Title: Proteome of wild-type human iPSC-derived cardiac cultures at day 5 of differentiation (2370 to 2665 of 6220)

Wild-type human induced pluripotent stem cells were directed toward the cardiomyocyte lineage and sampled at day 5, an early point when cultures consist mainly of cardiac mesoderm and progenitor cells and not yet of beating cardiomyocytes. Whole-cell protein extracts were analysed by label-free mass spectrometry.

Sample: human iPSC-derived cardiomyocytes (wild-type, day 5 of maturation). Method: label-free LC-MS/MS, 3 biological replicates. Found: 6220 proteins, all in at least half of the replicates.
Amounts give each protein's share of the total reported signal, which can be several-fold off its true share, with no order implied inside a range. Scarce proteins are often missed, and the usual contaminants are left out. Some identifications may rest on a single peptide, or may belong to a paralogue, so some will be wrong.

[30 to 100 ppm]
Symbol	Accession
ABHD12	Q8N2K0
ACOX1	Q15067
ACSF2	Q96CM8
ACTR1B	P42025
ADISSP	Q9GZN8
ADPRS	Q9NX46
AKAP8L	Q9ULX6
ANK3	Q12955
AP1M1	K7EJL1
ARSA	P15289
ARSL	F5H324
AS3MT	Q9HBK9
BCKDK	O14874
CARMIL1	Q5VZK9
CCDC141	Q6ZP82
CDC27	G5EA36
CDK7	P50613
CEMIP2	Q9UHN6
CHAF1A	Q13111
CKS2	P33552
CLPX	O76031
COG2	Q14746
CRLF3	Q8IUI8
CRNKL1	Q9BZJ0
CRYAB	P02511
CWC27	Q6UX04
CYTH2	Q99418
DARS2	Q6PI48
DBR1	Q9UK59
DCAF13	A0A087WT20
DCTD	P32321
DDX23	Q9BUQ8
DHX29	Q7Z478
DHX30	H7BXY3
DLGAP4	Q9Y2H0
DNAAF10	Q96MX6
DYNC1LI1	Q9Y6G9
EARS2	Q5JPH6
EEF1E1	O43324
EPS15L1	M0R165
EXOC2	Q96KP1
FBXO2	Q9UK22
FNTA	E9PQP6
FUBP3	Q96I24
GALNT18	Q6P9A2
GATB	D6REA0
GNA11	P29992
GNAI3	P08754
GNL2	Q13823
GNS	P15586
GPN3	Q9UHW5
GPX1	P07203
GPX7	Q96SL4
GTF3C6	Q969F1
HDDC2	Q7Z4H3
HSF1	E9PI02
HSPA13	P48723
HTATIP2	E9PI87
INTS1	Q8N201
IRF2BP1	Q8IU81
ITGA5	P08648
KIF22	Q14807
KIF4A	O95239
LARS2	Q15031
LPL	P06858
LSM5	Q9Y4Y9
MAGT1	Q9H0U3
MAIP1	Q8WWC4
MAPK14	B4E0K5
MAPKAPK2	P49137
MKI67	P46013
MLH1	A0A669KAW3
MMS22L	Q6ZRQ5
MRRF	Q96E11
MTA1	E7ESY4
MTX1	Q13505
MYO1D	O94832
NAB2	Q15742
NAE1	Q13564
NARS2	Q96I59
NCAPD2	Q15021
NDUFA10	O95299
NDUFA8	P51970
NENF	Q9UMX5
NEURL2	Q9BR09
NIPSNAP3A	Q9UFN0
NMD3	Q96D46
NOC3L	Q8WTT2
NTAQ1	E5RIY9
NUP58	Q9BVL2
OSTF1	Q92882
PABPC4	Q13310
PANK4	E9PHT6
PC	P11498
PEF1	Q9UBV8
PEX19	P40855
PIP4K2C	Q8TBX8
PNN	Q9H307
POLR2E	P19388
PPCDC	H3BRQ0
PPIL4	Q8WUA2
PPME1	Q9Y570
PSMD6	Q15008
PSMD8	P48556
PWP2	Q15269
PXDN	Q92626
QRICH1	Q2TAL8
RAB5B	P61020
RAVER2	Q9HCJ3
RBM15	A0A499FJY3
RBM28	Q9NW13
RRM2	P31350
RRS1	Q15050
RWDD4	K4DI92
S100A9	P06702
SCML2	Q9UQR0
SCYL1	Q96KG9
SDHA	P31040
SELENBP1	Q13228
SGSH	P51688
SLC39A8	Q9C0K1
SMPD4	Q9NXE4
SNRPB2	P08579
SNX3	O60493
SON	P18583
SPAG1	Q07617
SRPRA	P08240
STK3	Q13188
SULT1A1	P50225
SUPT7L	O94864
SUZ12	Q15022
TAX1BP1	Q86VP1
TBCD	J3KR97
TBPL1	P62380
TGIF1	F8VYL4
THOC7	Q6I9Y2
TMCO1	Q9UM00
TOM1	O60784
TRNT1	Q96Q11
TSPAN14	A6NEP9
U2AF2	P26368
UACA	H0YNH8
UAP1	Q16222
UBAP2	Q5T6F2
UBE4A	Q14139
USP22	Q9UPT9
USP47	Q96K76
UTRN	P46939
UXS1	C9JW33
VPS16	Q9H269
VPS45	A0A2R8YE10
ZMIZ1	Q9ULJ6
ZNF460	Q14592
ZNF462	Q96JM2

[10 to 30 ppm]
Gene	Protein id
A0A3B3ITS5	A0A3B3ITS5
AAGAB	Q6PD74
ACOX3	O15254
ADGRL2	A0A6I8PRM6
ANLN	Q9NQW6
ARAP1	Q96P48
ARF6	P62330
ARFGAP2	A0A0D9SF70
ARFGAP3	Q9NP61
ARHGEF1	Q92888
ARMC6	B4E1N1
ASCC3	Q8N3C0
ASNS	P08243
ATG5	Q9H1Y0
BCAT2	O15382
BRPF3	Q9ULD4
BTAF1	A0A0A0MTH9
CASTOR2	A6NHX0
CAT	P04040
CCDC124	Q96CT7
CDC73	A0A2R8YHB3
CLNS1A	E9PMI6
CNPY3	Q9BT09
CPSF6	F8WJN3
CRBN	Q96SW2
CWF19L1	Q69YN2
DDI2	Q5TDH0
DDX20	Q9UHI6
DENR	O43583
DHX57	Q6P158
DOCK7	Q96N67
DUSP7	Q16829
EP300	Q09472
ESYT2	A0A499FIX8
EXOSC1	R4GNH9
FASTKD5	Q7L8L6
FDPS	P14324
FERMT1	Q9BQL6
FTSJ3	Q8IY81
GADD45GIP1	Q8TAE8
GATAD1	Q8WUU5
GEMIN4	I3L2C7
GEMIN5	Q8TEQ6
GMEB2	Q5JTV1
GNL1	P36915
HMGCS2	P54868
ISG15	A0A096LNZ9
KANK1	Q14678
KAT8	Q9H7Z6
LAMTOR1	Q6IAA8
LARP4B	Q92615
LDB1	Q86U70
LRATD2	Q96KN1
LUC7L	Q9NQ29
MAF1	E9PSH4
MAPRE2	Q15555
MAU2	Q9Y6X3
ME2	P23368
MECR	Q9BV79
MGST1	P10620
MRPL53	Q96EL3
MYO18A	Q92614
NCAPG	Q9BPX3
NCLN	K7EMW4
NDUFB9	Q9Y6M9
NOL10	Q9BSC4
NOS3	P29474
NOSIP	A0A075B6F9
NSUN5	Q96P11
NT5C3A	X6RM59
NUP188	Q5SRE5
PAK1	Q13153
PALM2AKAP2	Q9Y2D5
PALS1	Q8N3R9
PARN	A0A494C0Q2
PAWR	Q96IZ0
PCTP	I3L2M9
PHF10	Q8WUB8
PIAS1	O75925
PIK3R4	Q99570
PLA2G4C	Q9UP65
PMM1	Q92871
POLDIP3	Q9BY77
POLR2D	O15514
POLR2H	C9JLU1
PPIL2	A0A7P0T896
PPP1R14A	Q96A00
PPP2R5D	E9PFR3
PPP3R1	F6U1T9
PRKAG1	P54619
PRKAR2A	P13861
PRKCD	A0A494C1T7
PRPF3	O43395
RAB10	P61026
RAB21	Q9UL25
RAB6A	P20340
RAB9A	P51151
RBM12B	B9ZVT1
REXO2	H0YGR4
RNPS1	H3BMM9
RRP12	Q5JTH9
SALL1	Q9NSC2
SEC31A	D6REX3
SH3GLB2	B7ZC38
SMARCA1	P28370
SMC6	Q96SB8
SOWAHC	Q53LP3
STRIP1	Q5VSL9
STT3B	Q8TCJ2
SUCLA2	A0A2R8Y6Y7
TBC1D13	Q9NVG8
TCERG1	A0A7P0T8N8
TDRD3	Q9H7E2
TEX10	Q9NXF1
THOC1	Q96FV9
TIMM8B	G3XAN8
TJP2	A0A3B3IU51
TMX4	Q9H1E5
TNPO2	O14787
TP53RK	Q96S44
TPRKB	Q9Y3C4
TRIM59-IFT80	H3BRJ5
TSC22D4	Q9Y3Q8
TSPAN6	O43657
TTC8	Q8TAM2
UBE3A	Q05086
UBQLN4	Q9NRR5
UBR2	Q8IWV8
UBR5	O95071
UNG	F5GYA2
VPS36	Q86VN1
WAC	A0A7P0T961
WASH2P	Q6VEQ5
WDR43	Q15061
WDR75	Q8IWA0
WLS	H0YCG9
XAB2	Q9HCS7
XPO4	Q9C0E2
ZNF326	Q5BKZ1
ZNF346	Q9UL40
ZNF384	Q8TF68
ZPR1	H7BZM7